# Mss51p (MSS51), Candida albicans

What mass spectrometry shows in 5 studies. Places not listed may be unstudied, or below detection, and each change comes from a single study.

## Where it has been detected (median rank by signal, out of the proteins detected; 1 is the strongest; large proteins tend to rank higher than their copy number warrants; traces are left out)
- cultured cells  rank 1800 of 3600 (3 studies, 1200 to 1900)
- bone marrow-derived macrophages (Mus musculus with Candida albicans)  rank 3100 of 9300 (1 study)

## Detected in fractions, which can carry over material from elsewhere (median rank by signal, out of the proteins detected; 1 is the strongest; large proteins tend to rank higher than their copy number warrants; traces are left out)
- cultured cells, mitochondria  rank 180 of 2000 (1 study)